Title: Sus scrofa Thiamine-triphosphatase (THTPA) [ENSSSCP00000002203.1]

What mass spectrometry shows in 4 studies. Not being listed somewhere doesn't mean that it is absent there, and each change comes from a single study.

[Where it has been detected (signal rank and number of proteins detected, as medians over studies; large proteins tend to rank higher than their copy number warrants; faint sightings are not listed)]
* longissimus dorsi muscle	rank 2500 of 5100 (1 study)
* caudate nucleus	rank 3000 of 5100 (1 study)
* pancreas	rank 3700 of 6500 (2 studies, 3200 to 4200)